# Toxoplasma gondii TGGT1_261400 Transmembrane protein

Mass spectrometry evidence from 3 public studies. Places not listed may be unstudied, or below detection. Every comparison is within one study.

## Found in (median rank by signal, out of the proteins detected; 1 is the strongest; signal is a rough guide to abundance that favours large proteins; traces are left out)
tachyzoites [#2600 of 4800 (2 studies, 2000 to 3100)]

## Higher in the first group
Toxoplasma gondii tachyzoites (RH dKU80 background) complemented with TgPRO, grown in human fibroblasts and isolated; 1% oxygen vs 21% oxygen, in parasites with wild-type TgPRO: 1.5× (n=3)
Toxoplasma gondii tachyzoites (RH dKU80 background) complemented with TgPRO, grown in human fibroblasts and isolated; 1% oxygen vs 21% oxygen, in parasites with RNA-binding-deficient TgPRO mutant: 2× (n=3)

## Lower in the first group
Toxoplasma gondii tachyzoites (RH dKU80 background) complemented with TgPRO, grown in human fibroblasts and isolated; RNA-binding-deficient TgPRO mutant vs wild-type TgPRO, both at ambient 21% oxygen: 1.6× (n=3)